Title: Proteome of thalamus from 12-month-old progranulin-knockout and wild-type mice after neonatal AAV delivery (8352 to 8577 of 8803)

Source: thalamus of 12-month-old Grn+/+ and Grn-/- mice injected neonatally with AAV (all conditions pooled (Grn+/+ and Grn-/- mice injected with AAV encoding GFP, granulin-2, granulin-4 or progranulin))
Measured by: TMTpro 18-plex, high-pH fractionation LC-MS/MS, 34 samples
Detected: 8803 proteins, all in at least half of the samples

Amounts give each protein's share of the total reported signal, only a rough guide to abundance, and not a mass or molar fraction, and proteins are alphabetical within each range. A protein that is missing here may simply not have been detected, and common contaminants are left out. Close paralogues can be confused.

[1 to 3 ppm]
2700097O09Rik Uncharacterized protein [Q8C576]
Abcc10 ATP-binding cassette, sub-family C (CFTR/MRP), member 10 [B9EKB9]
Actn3 Alpha-actinin-3 [O88990]
Afap1l1 Actin filament-associated protein 1-like 1 [Q8BZI0]
Aff4 AF4/FMR2 family member 4 [Q9ESC8]
Alas1 5-aminolevulinate synthase [A0A0R4J0X2]
Angel1 Protein angel homolog 1 [Q8VCU0]
Ark2n Protein ARK2N [Q8BH50]
Arrdc1 Arrestin domain-containing protein 1 [Q99KN1]
Atp7b Copper-transporting ATPase 2 [B1AQ57]
Auts2 Autism susceptibility gene 2 protein homolog [E9PZ86]
Axl Tyrosine-protein kinase receptor UFO [Q00993]
Banp Protein BANP [F6V6B6]
Bcl7b B-cell CLL/lymphoma 7 protein family member B [Q921K9]
Bin3 BAR domain-containing protein [Q3TC47]
Bmi1 RING-type domain-containing protein [Q3ULL2]
Brd9 Bromodomain-containing protein 9 [A0A0R4J175]
Btrc F-box/WD repeat-containing protein 1A [A0A286YDT6]
Ca3 Carbonic anhydrase 3 [P16015]
Casp7 Caspase-7 [P97864]
Castor1 Cytosolic arginine sensor for mTORC1 subunit 1 [Q9CWQ8]
Ccdc28b Coiled-coil domain-containing protein 28B [Q8CEG5]
Cd109 CD109 antigen [Q8R422]
Chuk Protein kinase domain-containing protein [Q3TPN9]
Crp Pentaxin [I6L966]
D030056L22Rik RIKEN cDNA D030056L22 gene [Q3U2A5]
Dcun1d1 DCN1-like protein [Q3UT23]
Ddx31 ATP-dependent DNA helicase DDX31 [Q6NZQ2]
Ddx51 ATP-dependent RNA helicase DDX51 [Q6P9R1]
Dennd1b DENN domain-containing protein 1B [Q3U1T9]
Dhrs3 Short-chain dehydrogenase/reductase 3 [O88876]
Dmrtc1 Doublesex- and mab-3-related transcription factor C1 [Q9D9R7]
Dnajc14 DnaJ homolog subfamily C member 14 [Q921R4]
Dok5 Docking protein 5 [Q91ZM9]
Drd5 D(1B) dopamine receptor [Q8BLD9]
Ehbp1l1 EH domain-binding protein 1-like protein 1 [E9QP49]
Emc9 ER membrane protein complex subunit 9 [Q9DB76]
Ephb4 Ephrin type-B receptor 4 [Q8C8K1]
Erbb3 Receptor tyrosine-protein kinase erbB-3 [Q61526]
Evc2 Limbin [Q8K1G2]
Evpl Envoplakin [Q9D952]
Fem1c Protein fem-1 homolog C [Q8CEF1]
Fhod1 FH1/FH2 domain-containing protein 1 [Q6P9Q4]
Fzd7 Fzd7 protein [Q810L8]
G0YP42 Anti-human Langerin 2G3 lambda chain
Gas6 Growth arrest-specific protein 6 [Q61592]
Glyctk Glycerate kinase [A0A0R4J1H2]
Gm20517 Mediator of RNA polymerase II transcription subunit 20 [G3UVU6]
Gm27021 Predicted gene, 27021 [M0QWE2]
Gm43951 Predicted gene, 43951 [A0A0N4SUT6]
Hcfc2 Host cell factor 2 [Q9D968]
Hmox1 Uncharacterized protein [Q3U5H8]
Hs6st3 Heparan-sulfate 6-O-sulfotransferase 3 [Q9QYK4]
Idua Uncharacterized protein [Q3TDU4]
Ift70a2 Intraflagellar transport protein 70A2 [A2AKQ8]
Ints15 Integrator complex subunit 15 [Q8BGA7]
Irgm2 Immunity-related GTPase family M protein 2 [A0A140LIF8]
Jade2 E3 ubiquitin-protein ligase Jade-2 [Q6ZQF7]
Kat5 Histone acetyltransferase [A0A494BAP7]
Kcnh5 Voltage-gated delayed rectifier potassium channel KCNH5 [Q920E3]
Kctd21 BTB/POZ domain-containing protein KCTD21 [B2RTJ2]
Kif16b Kinesin-like protein KIF16B [B1AVY7]
Klhdc4 Kelch domain-containing protein 4 [G3X961]
Klhdc8b Kelch domain-containing protein 8B [Q9D2D9]
Klhdc9 Kelch domain containing 9 [B2RUK8]
Klni Kallikrein i [A0A1R3UGK6]
Lcat Phosphatidylcholine-sterol acyltransferase [P16301]
Lef1 Lymphoid enhancer-binding factor 1 [D3Z654]
Leng8 Leukocyte receptor cluster member 8 homolog [D3YWS8]
Lrg1 Leucine-rich HEV glycoprotein [Q91XL1]
Lrmda Leucine-rich melanocyte differentiation-associated protein [Q9D9B4]
Lsr Lipolysis-stimulated lipoprotein receptor [Q99KG5]
Map2k3 Dual specificity mitogen-activated protein kinase kinase 3 [O09110]
Map3k2 Mitogen-activated protein kinase kinase kinase 2 [G5E8L8]
Mbl2 Mannose-binding protein C [P41317]
Mcrip2 MAPK regulated corepressor interacting protein 2 [Q9CQB2]
Med7 Mediator of RNA polymerase II transcription subunit 7 [Q9CZB6]
Mettl2 tRNA N(3)-cytidine methyltransferase METTL2 [Q8BMK1]
Mllt6 Myeloid/lymphoid or mixed-lineage leukemia [B1AR10]
Mrtfa Myocardin-related transcription factor A [D3YUI2]
Mtrf1 Peptide chain release factor 1, mitochondrial [Q8K126]
Mtus1 Microtubule-associated tumor suppressor 1 homolog [Q5HZI1]
Naa16 N-alpha-acetyltransferase 16, NatA auxiliary subunit [Q9DBB4]
Naalad2 N-acetylated-alpha-linked acidic dipeptidase 2 [Q9CZR2]
Nap1l3 Nucleosome assembly protein 1-like 3 [Q794H2]
Nip7 60S ribosome subunit biogenesis protein NIP7 homolog [E9Q109]
Nkap NF-kappa-B-activating protein [Q9D0F4]
Nle1 Notchless protein homolog 1 [Q8VEJ4]
Nmbr Neuromedin-B receptor [O54799]
Nostrin Nostrin [Q6WKZ7]
Npas3 Neuronal PAS domain-containing protein 3 [A0A1Y7VM06]
Nr2f6 Uncharacterized protein [Q3UIT0]
Nuak1 NUAK family SNF1-like kinase 1 [F6XZX4]
Oas1g 2'-5' oligoadenylate synthetase 1G [Q8VEH7]
Odf2 Outer dense fiber protein 2 [A3KGV1]
Ogfod2 2-oxoglutarate and iron-dependent oxygenase domain-containing protein 2 [Q9CQ04]
P01665 Ig kappa chain V-III region PC 7043
Pacrg Uncharacterized protein [Q3UXK4]
Pafah2 Platelet-activating factor acetylhydrolase [Q3UNQ4]
Pan2 PAN2-PAN3 deadenylation complex catalytic subunit Pan2 [Q8BGF7]
Pcdhga2 Protocadherin gamma A2 [Q91XY6]
Pcdhga9 Protocadherin gamma A9 [Q91XX9]
Pcdhgc4 Protocadherin gamma C4 [Q91XX0]
Pde11a Phosphodiesterase [B2RY77]
Peli2 E3 ubiquitin-protein ligase pellino homolog [E9QPQ6]
Pnma3 Paraneoplastic antigen Ma3 homolog [Q8JZW8]
Pold4 DNA polymerase delta subunit 4 [A0A494BBE1]
Polk DNA polymerase kappa [Q5Q9H6]
Poll DNA polymerase lambda [Q9QXE2]
Pomp Proteasome maturation protein [Q9CQT5]
Ppp1r13l RelA-associated inhibitor [Q5I1X5]
Prorp Mitochondrial ribonuclease P catalytic subunit [Q8JZY4]
Prr3 Proline-rich protein 3 [Q811B5]
Psen2 Presenilin [A0A0R4J1F2]
Pxmp4 Peroxisomal membrane protein 4 [Q9JJW0]
Q3U4D1 Adenosylhomocysteinase
Q9ET03 Ube1l
Rasal3 MFLJ00087 protein [Q6KAS9]
Rbl2 Retinoblastoma-like protein 2 [A0A1B0GRM0]
Relt Tumor necrosis factor receptor superfamily member 19L [Q8BX43]
Rgn Regucalcin [Q64374]
Rhbdd3 Rhomboid domain-containing protein 3 [Q8BP97]
Ripk2 Receptor-interacting serine/threonine-protein kinase 2 [P58801]
Rnd3 Rho-related GTP-binding protein RhoE [P61588]
Rnpc3 RNA-binding region-containing protein 3 [F6TN13]
Rpain RPA interacting protein alpha [Q0PL83]
Rpgrip1l Protein fantom [Q8CG73]
Rragb Ras-related GTP-binding protein B [Q6NTA4]
Rrp1b Ribosomal RNA processing protein 1 homolog B [Q91YK2]
Rsph9 Radial spoke head protein 9 homolog [Q9D9V4]
Rtl1 Retrotransposon-like protein 1 [Q7M732]
Selenoi Ethanolaminephosphotransferase 1 [Q80TA1]
Slc12a7 Solute carrier family 12 member 7 [Q9WVL3]
Slc2a8 Intestinal GLUT8 transporter MSP1 [Q2TK27]
Slc35f1 Solute carrier family 35 member F1 [Q8BGK5]
Slc35f3 Solute carrier family 35 member F3 [Q1LZI2]
Slc38a10 Putative sodium-coupled neutral amino acid transporter 10 [J3QNE8]
Smad1 Mothers against decapentaplegic homolog 1 [P70340]
Smarcd2 SWI/SNF-related matrix-associated actin-dependent regulator of chromatin subfamily D member 2 [Q99JR8]
Sp1 Transcription factor Sp1 [O89090]
Sp4 Transcription factor Sp4 [K4DI62]
Spindoc Spindlin interactor and repressor of chromatin-binding protein [Q05AH6]
Spout1 D2Wsu81e protein [Q66L45]
Srbd1 S1 RNA-binding domain-containing protein 1 [Q497V5]
Ssbp2 LisH domain-containing protein [Q8BPZ5]
Taf1 Transcription initiation factor TFIID subunit [B1Q2W7]
Tchp Trichoplein keratin filament-binding protein [Q3TVW5]
Tef Thyrotroph embryonic factor [Q9JLC6]
Thap12 52 kDa repressor of the inhibitor of the protein kinase [Q9CUX1]
Tm2d1 TM2 domain-containing protein 1 [Q99MB3]
Tmem106c Transmembrane protein 106C [Q80VP8]
Tmem131 Transmembrane protein 131 [O70472]
Tmie Transmembrane inner ear expressed protein [Q8K467]
Tmsb4x Thymosin beta-4 [P20065]
Traf7 E3 ubiquitin-protein ligase TRAF7 [Q8C2K8]
Trmt44 Probable tRNA (uracil-O(2)-)-methyltransferase [Q9D2Q2]
Ttpa Alpha-tocopherol transfer protein [A2AIT6]
Ube2cbp E3 ubiquitin-protein ligase E3D [Q9D0H0]
Uck2 Uridine-cytidine kinase 2 [Q99PM9]
Uggt2 UDP-glucose glycoprotein glucosyltransferase 2 [E9Q4X2]
Ugt1a2 UDP-glucuronosyltransferase 1-2 [P70691]
Urb1 Nucleolar pre-ribosomal-associated protein 1 [E9PU96]
Utp18 U3 small nucleolar RNA-associated protein 18 homolog [Q5SSI6]
Vill Villin-like protein [G5E8H0]
Wdr53 WD repeat-containing protein 53 [Q9DB94]
Zbtb11 Zinc finger and BTB domain-containing protein 11 [G5E8B9]
Zbtb14 Zinc finger and BTB domain-containing protein 14 [Q08376]
Zbtb16 Zbtb16 protein [A3KMN0]
Zfhx4 Zinc finger homeobox protein 4 [Q9JJN2]
Znf318 Zinc finger protein 318 [Q99PP2]
Znf655 Zinc finger protein 655 [Q9CZP3]

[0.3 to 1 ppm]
Alg12 Dol-P-Man:Man(7)GlcNAc(2)-PP-Dol alpha-1,6-mannosyltransferase [Q8VDB2]
Bap1 Ubiquitin carboxyl-terminal hydrolase BAP1 [Q99PU7]
Bmper BMP-binding endothelial regulator protein [Q8CJ69]
Cep120 Centrosomal protein of 120 kDa [Q7TSG1]
Cers1 Ceramide synthase 1 [P27545]
Ciz1 CDKN1A-interacting zinc finger protein 1 [A2AN61]
Cntnap5c Contactin-associated protein like 5-3 [Q0V8T7]
D5Ertd579e DNA segment, Chr 5, ERATO Doi 579,-expressed [E9QPJ5]
Dcpp3 Demilune cell and parotid protein 3 [L7N259]
Ddx54 ATP-dependent RNA helicase DDX54 [Q8CD14]
Elovl6 Elongation of very long chain fatty acids protein [A0A0G2JFE8]
Flt3 Receptor tyrosine kinase [Q60515]
Frmd4b FERM domain-containing protein 4B [Q920B0]
Gcfc2 Intron Large complex component GCFC2 [Q8BKT3]
Gramd3 GRAM domain-containing 3 [Q9D2W5]
Grn Uncharacterized protein [Q3U8W3]
Gypc Glycophorin-C [Q78HU7]
H2-D MHC class I antigen [K7W4D1]
Igk Igk protein [I6L958]
Kcnip2 A-type potassium channel modulatory protein KCNIP2 [Q9JJ69]
Kctd15 BTB/POZ domain-containing protein KCTD15 [Q8K0E1]
Kdm5b Lysine-specific demethylase 5B [Q80Y84]
Kdm5c Lysine-specific demethylase 5C [P41230]
Kmt2d Histone-lysine N-methyltransferase 2D [A0A0A0MQ73]
Kras2 Transforming protein P21 [Q675B0]
Lig4 DNA ligase [Q8BTF5]
Mak16 Protein MAK16 homolog [Q8BGS0]
Mcf2 Mcf.2-transforming sequence [A2AET8]
Myh3 Myosin-3 [P13541]
Myo16 Unconventional myosin-XVI [Q5DU14]
Nol7 U3 small nucleolar RNA-associated protein NOL7 [Q9D7Z3]
Pop1 Processing of precursor 1, ribonuclease P/MRP family, (S. cerevisiae) [Q9D4G5]
Ppt2 Lysosomal thioesterase PPT2 [F6SPQ1]
Prps1l1 Prps1l1 protein [Q32M04]
Q61945 NCAM
Rac2 Ras-related C3 botulinum toxin substrate 2 [Q05144]
Rbm12b2 C430048L16Rik protein [B2RPV4]
Rc3h2 Roquin-2 [A2AVP4]
Reck Reversion-inducing cysteine-rich protein with Kazal motifs [Q9Z0J1]
Riok2 Serine/threonine-protein kinase RIO2 [Q9CQS5]
Rnf219 Ring finger protein 219 [A0A2I3BRT6]
Rps27l Small ribosomal subunit protein eS27-like [Q6ZWY3]
Rwdd2b RWD domain-containing protein 2B [Q99M03]
Scd1 Acyl-CoA desaturase 1 [P13516]
Scyl3 Protein-associating with the carboxyl-terminal domain of ezrin [Q9DBQ7]
Slc16a11 Monocarboxylate transporter 11 [Q5NC32]
Surf2 Surfeit locus protein 2 [P09926]
Tmem59l Transmembrane protein 59-like [Q7TNI2]
Tox Thymocyte selection-associated high mobility group box protein TOX [Q66JW3]
Trim16 Tripartite motif-containing protein 16 [Q99PP9]
Vezf1 Vascular endothelial zinc finger 1 [Q5SXC4]
Znf24 Zinc finger protein 24 [Q91VN1]
Znf277 Zinc finger protein 277 [E9Q6D6]
Znf414 Zinc finger protein 414 [Q9DCK4]
Znf800 Zinc finger protein 800 [Q0VEE6]